PREPL, Prolyl endopeptidase like, Chlorocebus sabaeus

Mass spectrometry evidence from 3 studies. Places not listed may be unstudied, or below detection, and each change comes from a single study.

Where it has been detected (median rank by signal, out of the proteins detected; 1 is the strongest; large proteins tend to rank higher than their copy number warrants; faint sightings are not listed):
• Vero E6 cells	no. 730 of 5100 (2 studies, 560 to 890)
• Vero E6 cells (Chlorocebus sabaeus with Severe acute respiratory syndrome coronavirus 2)	no. 1300 of 4400 (3 studies, 1000 to 2700)

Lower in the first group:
• SARS-CoV-2 infection (24 h) vs mock [Vero E6 African green monkey kidney cells]: 1.3x (n=3)